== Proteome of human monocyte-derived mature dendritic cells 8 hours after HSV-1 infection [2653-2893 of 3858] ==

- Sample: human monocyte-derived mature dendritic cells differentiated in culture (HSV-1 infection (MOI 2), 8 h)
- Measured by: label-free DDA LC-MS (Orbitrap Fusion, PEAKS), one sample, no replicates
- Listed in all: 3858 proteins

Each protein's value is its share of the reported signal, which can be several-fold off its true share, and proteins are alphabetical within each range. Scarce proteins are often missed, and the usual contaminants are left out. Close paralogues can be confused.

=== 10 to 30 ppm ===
gene_name	protein_id	name	organism
AAGAB	Q6PD74	Alpha- and gamma-adaptin-binding protein p34	Homo sapiens
AAK1	Q2M2I8	AP2-associated protein kinase 1	Homo sapiens
AASDHPPT	Q9NRN7	L-aminoadipate-semialdehyde dehydrogenase-phosphopantetheinyl transferase	Homo sapiens
ABCF2	Q9UG63	ATP-binding cassette sub-family F member 2	Homo sapiens
ACADSB	P45954	Short/branched chain specific acyl-CoA dehydrogenase, mitochondrial	Homo sapiens
ACSL5	Q9ULC5	Long-chain-fatty-acid--CoA ligase 5	Homo sapiens
ACYP1	G3V2U7	Acylphosphatase	Homo sapiens
ADAM10	O14672	Disintegrin and metalloproteinase domain-containing protein 10	Homo sapiens
ADAP1	O75689	Arf-GAP with dual PH domain-containing protein 1	Homo sapiens
ADD1	E7EV99	Alpha-adducin	Homo sapiens
AFDN	J3KN01	Afadin	Homo sapiens
AFTPH	Q6ULP2	Aftiphilin	Homo sapiens
AKAP12	Q02952	A-kinase anchor protein 12	Homo sapiens
ALDH5A1	C9J8Q5	Succinate-semialdehyde dehydrogenase mitochondrial	Homo sapiens
ALDH7A1	A0A1B0GUA1	Alpha-aminoadipic semialdehyde dehydrogenase	Homo sapiens
ANKLE2	Q86XL3	Ankyrin repeat and LEM domain-containing protein 2	Homo sapiens
ARHGAP31	Q2M1Z3	Rho GTPase-activating protein 31	Homo sapiens
ARHGAP4	E7EQN5	Rho GTPase-activating protein 4	Homo sapiens
ARID1A	O14497	AT-rich interactive domain-containing protein 1A	Homo sapiens
ARMC1	Q9NVT9	Armadillo repeat-containing protein 1	Homo sapiens
ATL2	Q8NHH9	Atlastin-2	Homo sapiens
ATP11C	Q8NB49	Phospholipid-transporting ATPase IG	Homo sapiens
ATP6AP2	A0A1B0GVC7	Renin receptor	Homo sapiens
ATP6V0A2	Q9Y487	V-type proton ATPase 116 kDa subunit a 2	Homo sapiens
ATXN10	Q9UBB4	Ataxin-10	Homo sapiens
ATXN2	Q99700	Ataxin-2	Homo sapiens
AUP1	Q9Y679	Lipid droplet-regulating VLDL assembly factor AUP1	Homo sapiens
BABAM1	Q9NWV8	BRISC and BRCA1-A complex member 1	Homo sapiens
BICD2	Q8TD16	Protein bicaudal D homolog 2	Homo sapiens
BLTP3B	A0JNW5	Bridge-like lipid transfer protein family member 3B	Homo sapiens
BZW2	E7ETZ4	Basic leucine zipper and W2 domain-containing protein 2	Homo sapiens
C6orf106	Q5TH58	Inflammation and lipid regulator with UBA-like and NBR1-like domains	Homo sapiens
C6orf47	O95873	Uncharacterized protein C6orf47	Homo sapiens
CAMK1	Q14012	Calcium/calmodulin-dependent protein kinase type 1	Homo sapiens
CAPN7	Q9Y6W3	Calpain-7	Homo sapiens
CARD9	Q9H257	Caspase recruitment domain-containing protein 9	Homo sapiens
CARS2	Q9HA77	Probable cysteine--tRNA ligase, mitochondrial	Homo sapiens
CCDC50	Q8IVM0	Coiled-coil domain-containing protein 50	Homo sapiens
CCM2	A0A0A0MT72	Cerebral cavernous malformations 2 protein	Homo sapiens
CD1C	P29017	T-cell surface glycoprotein CD1c	Homo sapiens
CD2AP	Q9Y5K6	CD2-associated protein	Homo sapiens
CD33	P20138	Myeloid cell surface antigen CD33	Homo sapiens
CD83	A0A087WX61	CD83 antigen	Homo sapiens
CD99	P14209	CD99 antigen	Homo sapiens
CDIPT	B3KY94	CDP-diacylglycerol--inositol 3-phosphatidyltransferase	Homo sapiens
CDK11A	Q5QPR4	Cyclin-dependent kinase 11A	Homo sapiens
CGN	Q9P2M7	Cingulin	Homo sapiens
CHCHD3	Q9NX63	MICOS complex subunit MIC19	Homo sapiens
CLASP2	E7EW49	CLIP-associating protein 2	Homo sapiens
CLIP1	J3KP58	CAP-Gly domain-containing linker protein 1	Homo sapiens
CLPX	O76031	ATP-dependent clpX-like chaperone, mitochondrial	Homo sapiens
CNOT2	F8VV52	CCR4-NOT transcription complex subunit 2	Homo sapiens
CNOT7	Q9UIV1	CCR4-NOT transcription complex subunit 7	Homo sapiens
CNOT9	Q92600	CCR4-NOT transcription complex subunit 9	Homo sapiens
COG7	P83436	Conserved oligomeric Golgi complex subunit 7	Homo sapiens
CPNE2	Q96FN4	Copine-2	Homo sapiens
CPSF1	Q10570	Cleavage and polyadenylation specificity factor subunit 1	Homo sapiens
CPSF3	Q9UKF6	Cleavage and polyadenylation specificity factor subunit 3	Homo sapiens
CRTC2	Q53ET0	CREB-regulated transcription coactivator 2	Homo sapiens
CTNND1	C9JZR2	Catenin delta-1	Homo sapiens
CTSA	P10619	Lysosomal protective protein	Homo sapiens
DARS2	Q6PI48	Aspartate--tRNA ligase, mitochondrial	Homo sapiens
DCPS	Q96C86	m7GpppX diphosphatase	Homo sapiens
DDX19B	Q9UMR2	ATP-dependent RNA helicase DDX19B	Homo sapiens
DENND4B	O75064	DENN domain-containing protein 4B	Homo sapiens
DFFA	O00273	DNA fragmentation factor subunit alpha	Homo sapiens
DIS3	Q9Y2L1	Exosome complex exonuclease RRP44	Homo sapiens
DNAJC21	Q5F1R6	DnaJ homolog subfamily C member 21	Homo sapiens
DOCK5	Q9H7D0	Dedicator of cytokinesis protein 5	Homo sapiens
DOHH	Q9BU89	Deoxyhypusine hydroxylase	Homo sapiens
DPM1	Q5QPK2	Dolichol-phosphate mannosyltransferase subunit 1	Homo sapiens
EBP	Q15125	3-beta-hydroxysteroid-Delta(8),Delta(7)-isomerase	Homo sapiens
EMC3	Q9P0I2	ER membrane protein complex subunit 3	Homo sapiens
EML3	B7WPE2	Echinoderm microtubule associated protein like 3 isoform CRA_e	Homo sapiens
ENDOG	Q14249	Endonuclease G, mitochondrial	Homo sapiens
ENOSF1	Q7L5Y1	Mitochondrial enolase superfamily member 1	Homo sapiens
ENPP4	Q9Y6X5	Bis(5'-adenosyl)-triphosphatase ENPP4	Homo sapiens
ERLIN1	O75477	Erlin-1	Homo sapiens
EXOC2	Q96KP1	Exocyst complex component 2	Homo sapiens
EXOC8	Q8IYI6	Exocyst complex component 8	Homo sapiens
FAF1	Q9UNN5	FAS-associated factor 1	Homo sapiens
FAHD2A	Q96GK7	Oxaloacetate tautomerase FAHD2A, mitochondrial	Homo sapiens
FAM91A1	Q658Y4	Protein FAM91A1	Homo sapiens
FAM98A	Q8NCA5	Protein FAM98A	Homo sapiens
FCHO2	Q0JRZ9	F-BAR domain only protein 2	Homo sapiens
FHIP2A	Q5W0V3	FHF complex subunit HOOK interacting protein 2A	Homo sapiens
FLOT2	Q14254	Flotillin-2	Homo sapiens
FN3KRP	Q9HA64	Ketosamine-3-kinase	Homo sapiens
FNBP4	Q8N3X1	Formin-binding protein 4	Homo sapiens
GALNT1	Q10472	Polypeptide N-acetylgalactosaminyltransferase 1	Homo sapiens
GLB1	P16278	Beta-galactosidase	Homo sapiens
GLG1	Q92896	Golgi apparatus protein 1	Homo sapiens
GLIPR1	P48060	Glioma pathogenesis-related protein 1	Homo sapiens
GNL1	P36915	Guanine nucleotide-binding protein-like 1	Homo sapiens
GOLGA2	Q08379	Golgin subfamily A member 2	Homo sapiens
GOLM2	Q6P4E1	Protein GOLM2	Homo sapiens
GYS1	P13807	Glycogen [starch] synthase, muscle	Homo sapiens
H1-0	P07305	Histone H1.0	Homo sapiens
H1-2	P16403	Histone H1.2	Homo sapiens
HARS2	P49590	Histidine--tRNA ligase, mitochondrial	Homo sapiens
HDHD2	Q9H0R4	Haloacid dehalogenase-like hydrolase domain-containing protein 2	Homo sapiens
HIBCH	Q6NVY1	3-hydroxyisobutyryl-CoA hydrolase, mitochondrial	Homo sapiens
HINT3	Q9NQE9	Adenosine 5'-monophosphoramidase HINT3	Homo sapiens
HNRNPLL	B7WPG3	Heterogeneous nuclear ribonucleoprotein L-like	Homo sapiens
HSBP1	O75506	Heat shock factor-binding protein 1	Homo sapiens
HSD17B8	Q92506	(3R)-3-hydroxyacyl-CoA dehydrogenase	Homo sapiens
HSPBP1	Q9NZL4	Hsp70-binding protein 1	Homo sapiens
INPP5K	Q9BT40	Inositol polyphosphate 5-phosphatase K	Homo sapiens
IWS1	Q96ST2	Protein IWS1 homolog	Homo sapiens
JUND	P17535	Transcription factor JunD	Homo sapiens
KIFBP	Q96EK5	KIF-binding protein	Homo sapiens
L3MBTL4	F8W9S8	Lethal(3)malignant brain tumor-like protein 4	Homo sapiens
LACTB2	Q53H82	Endoribonuclease LACTB2	Homo sapiens
LARP4B	Q92615	La-related protein 4B	Homo sapiens
LARP7	Q4G0J3	La-related protein 7	Homo sapiens
LDHAL6A	A0A087WUM2	L-lactate dehydrogenase	Homo sapiens
LEMD3	Q9Y2U8	Inner nuclear membrane protein Man1	Homo sapiens
LRRC8C	Q8TDW0	Volume-regulated anion channel subunit LRRC8C	Homo sapiens
LXN	Q9BS40	Latexin	Homo sapiens
MACF1	H3BQK9	Microtubule-actin cross-linking factor 1 isoforms 1/2/3/5	Homo sapiens
MADD	Q8WXG6	MAP kinase-activating death domain protein	Homo sapiens
MAGED2	Q5H909	Melanoma-associated antigen D2	Homo sapiens
MAN2C1	Q9NTJ4	Alpha-mannosidase 2C1	Homo sapiens
MAP4	P27816	Microtubule-associated protein 4	Homo sapiens
MARK2	E7ETY4	Non-specific serine/threonine protein kinase	Homo sapiens
MCM2	H0Y8E6	DNA helicase	Homo sapiens
MEAK7	Q6P9B6	MTOR-associated protein MEAK7	Homo sapiens
MELTF	P08582	Melanotransferrin	Homo sapiens
METAP2	P50579	Methionine aminopeptidase 2	Homo sapiens
MFN2	O95140	Mitofusin-2	Homo sapiens
MICOS13	Q5XKP0	MICOS complex subunit MIC13	Homo sapiens
MMS19	Q96T76	MMS19 nucleotide excision repair protein homolog	Homo sapiens
MRPL37	Q9BZE1	Large ribosomal subunit protein mL37	Homo sapiens
MRPL38	Q96DV4	Large ribosomal subunit protein mL38	Homo sapiens
MRPL45	A0A087X2D5	39S ribosomal protein L45 mitochondrial	Homo sapiens
MRPL50	Q8N5N7	Large ribosomal subunit protein mL50	Homo sapiens
MRPS27	Q92552	Small ribosomal subunit protein mS27	Homo sapiens
MRPS31	Q92665	Small ribosomal subunit protein mS31	Homo sapiens
MRPS35	P82673	Small ribosomal subunit protein mS35	Homo sapiens
MTHFR	P42898	Methylenetetrahydrofolate reductase (NADPH)	Homo sapiens
MYD88	A0A0A0MS70	Myeloid differentiation primary response protein MyD88	Homo sapiens
NBAS	A2RRP1	NBAS subunit of NRZ tethering complex	Homo sapiens
NCS1	P62166	Neuronal calcium sensor 1	Homo sapiens
NELFB	Q8WX92	Negative elongation factor B	Homo sapiens
NHLRC2	Q8NBF2	NHL repeat-containing protein 2	Homo sapiens
NOP58	Q9Y2X3	Nucleolar protein 58	Homo sapiens
NT5DC1	Q5TFE4	5'-nucleotidase domain-containing protein 1	Homo sapiens
NUDT3	O95989	Diphosphoinositol polyphosphate phosphohydrolase 1	Homo sapiens
NUMA1	A0A087WY61	Nuclear mitotic apparatus protein 1	Homo sapiens
NUMB	P49757	Protein numb homolog	Homo sapiens
OAS3	Q9Y6K5	2'-5'-oligoadenylate synthase 3	Homo sapiens
ORM2	P19652	Alpha-1-acid glycoprotein 2	Homo sapiens
PAN3	Q58A45	PAN2-PAN3 deadenylation complex subunit PAN3	Homo sapiens
PAPSS2	O95340	Bifunctional 3'-phosphoadenosine 5'-phosphosulfate synthase 2	Homo sapiens
PARVB	Q9HBI1	Beta-parvin	Homo sapiens
PDHX	O00330	Pyruvate dehydrogenase protein X component, mitochondrial	Homo sapiens
PDLIM2	Q96JY6	PDZ and LIM domain protein 2	Homo sapiens
PDPR	Q8NCN5	Pyruvate dehydrogenase phosphatase regulatory subunit, mitochondrial	Homo sapiens
PDS5A	Q29RF7	Sister chromatid cohesion protein PDS5 homolog A	Homo sapiens
PGGT1B	P53609	Geranylgeranyl transferase type-1 subunit beta	Homo sapiens
PIN4	Q9Y237	Peptidyl-prolyl cis-trans isomerase NIMA-interacting 4	Homo sapiens
PLEKHA2	Q9HB19	Pleckstrin homology domain-containing family A member 2	Homo sapiens
PLOD1	Q02809	Procollagen-lysine,2-oxoglutarate 5-dioxygenase 1	Homo sapiens
PLXNA1	Q9UIW2	Plexin-A1	Homo sapiens
PLXND1	Q9Y4D7	Plexin-D1	Homo sapiens
PML	P29590	Protein PML	Homo sapiens
PNKD	Q8N490	Probable thioesterase PNKD	Homo sapiens
POLG	P54098	DNA polymerase subunit gamma-1	Homo sapiens
POLR2B	C9J2Y9	DNA-directed RNA polymerase subunit beta	Homo sapiens
POTEF	A5A3E0	POTE ankyrin domain family member F	Homo sapiens
PPP2R5E	Q16537	Serine/threonine-protein phosphatase 2A 56 kDa regulatory subunit epsilon isoform	Homo sapiens
PPTC7	Q8NI37	Protein phosphatase PTC7 homolog	Homo sapiens
PRKAA1	Q13131	5'-AMP-activated protein kinase catalytic subunit alpha-1	Homo sapiens
PRKAG1	F8VYY9	5'-AMP-activated protein kinase subunit gamma-1	Homo sapiens
PRPF38A	Q8NAV1	Pre-mRNA-splicing factor 38A	Homo sapiens
PSIP1	O75475	PC4 and SFRS1-interacting protein	Homo sapiens
PSMD7	P51665	26S proteasome non-ATPase regulatory subunit 7	Homo sapiens
RABGAP1L	Q5R372	Rab GTPase-activating protein 1-like	Homo sapiens
RABGEF1	E9PFK9	Rab5 GDP/GTP exchange factor	Homo sapiens
RETSAT	Q6NUM9	All-trans-retinol 13,14-reductase	Homo sapiens
RHOB	P62745	Rho-related GTP-binding protein RhoB	Homo sapiens
RPE	Q96AT9	Ribulose-phosphate 3-epimerase	Homo sapiens
RPS15	K7EM56	40S ribosomal protein S15	Homo sapiens
RRAS	P10301	Ras-related protein R-Ras	Homo sapiens
RTN1	Q16799	Reticulon-1	Homo sapiens
RTN4	F8W914	Reticulon	Homo sapiens
RUBCN	Q92622	Run domain Beclin-1-interacting and cysteine-rich domain-containing protein	Homo sapiens
SARS2	M0QWZ7	Serine--tRNA ligase mitochondrial	Homo sapiens
SEH1L	Q96EE3	Nucleoporin SEH1	Homo sapiens
SERPINH1	P50454	Serpin H1	Homo sapiens
SH3GLB2	B7ZC38	Endophilin-B2	Homo sapiens
SHOC2	Q9UQ13	Leucine-rich repeat protein SHOC-2	Homo sapiens
SKIC2	Q15477	Superkiller complex protein 2	Homo sapiens
SKIC3	Q6PGP7	Superkiller complex protein 3	Homo sapiens
SLC27A4	Q6P1M0	Long-chain fatty acid transport protein 4	Homo sapiens
SLC4A7	A0A0A0MST8	Anion exchange protein	Homo sapiens
SMARCC2	Q8TAQ2	SWI/SNF complex subunit SMARCC2	Homo sapiens
SNX18	Q96RF0	Sorting nexin-18	Homo sapiens
SON	P18583	Protein SON	Homo sapiens
SRGN	P10124	Serglycin	Homo sapiens
SRRM1	Q8IYB3	Serine/arginine repetitive matrix protein 1	Homo sapiens
SYMPK	Q92797	Symplekin	Homo sapiens
TAPBPL	Q9BX59	Tapasin-related protein	Homo sapiens
TAPT1	Q6NXT6	Transmembrane anterior posterior transformation protein 1 homolog	Homo sapiens
TBC1D1	Q86TI0	TBC1 domain family member 1	Homo sapiens
TBC1D8	O95759	TBC1 domain family member 8	Homo sapiens
TFCP2	Q12800	Alpha-globin transcription factor CP2	Homo sapiens
THOC2	A0A0C4DG98	THO complex subunit 2	Homo sapiens
TLN2	Q9Y4G6	Talin-2	Homo sapiens
TMSB10	P63313	Thymosin beta-10	Homo sapiens
TRAPPC12	Q8WVT3	Trafficking protein particle complex subunit 12	Homo sapiens
TRAPPC4	E9PQE8	Trafficking protein particle complex subunit 4	Homo sapiens
TRIM4	Q9C037	E3 ubiquitin-protein ligase TRIM4	Homo sapiens
TRMT1L	Q7Z2T5	tRNA (guanine(27)-N(2))-dimethyltransferase	Homo sapiens
TRMT61A	Q96FX7	tRNA (adenine(58)-N(1))-methyltransferase catalytic subunit TRMT61A	Homo sapiens
TXNDC9	O14530	Thioredoxin domain-containing protein 9	Homo sapiens
UBE2H	H7C4M9	Ubiquitin-conjugating enzyme E2 H	Homo sapiens
UBE4B	O95155	Ubiquitin conjugation factor E4 B	Homo sapiens
UBL5	Q9BZL1	Ubiquitin-like protein 5	Homo sapiens
UBLCP1	Q8WVY7	Ubiquitin-like domain-containing CTD phosphatase 1	Homo sapiens
UBQLN4	Q9NRR5	Ubiquilin-4	Homo sapiens
UBR2	Q8IWV8	E3 ubiquitin-protein ligase UBR2	Homo sapiens
UBXN4	Q92575	UBX domain-containing protein 4	Homo sapiens
UBXN7	O94888	UBX domain-containing protein 7	Homo sapiens
UL51	P10235	Tegument protein UL51	Human herpesvirus 1
UL7	P10191	Cytoplasmic envelopment protein 1	Human herpesvirus 1
USP25	Q9UHP3	Ubiquitin carboxyl-terminal hydrolase 25	Homo sapiens
VPS33B	Q9H267	Vacuolar protein sorting-associated protein 33B	Homo sapiens
VPS37A	Q8NEZ2	Vacuolar protein sorting-associated protein 37A	Homo sapiens
VPS39	Q96JC1	Vam6/Vps39-like protein	Homo sapiens
WASH6P	Q9NQA3	WAS protein family homolog 6	Homo sapiens
WDR33	Q9C0J8	pre-mRNA 3' end processing protein WDR33	Homo sapiens
XPO4	F2Z2X4	Exportin-4	Homo sapiens
XPO5	Q9HAV4	Exportin-5	Homo sapiens
XPO6	Q96QU8	Exportin-6	Homo sapiens
XXYLT1	Q8NBI6	Xyloside xylosyltransferase 1	Homo sapiens
ZC3H7B	Q9UGR2	Zinc finger CCCH domain-containing protein 7B	Homo sapiens
ZFR	Q96KR1	Zinc finger RNA-binding protein	Homo sapiens
ZMIZ1	Q9ULJ6	Zinc finger MIZ domain-containing protein 1	Homo sapiens
ZNF622	Q969S3	Cytoplasmic 60S subunit biogenesis factor ZNF622	Homo sapiens
ZNF706	Q9Y5V0	Zinc finger protein 706	Homo sapiens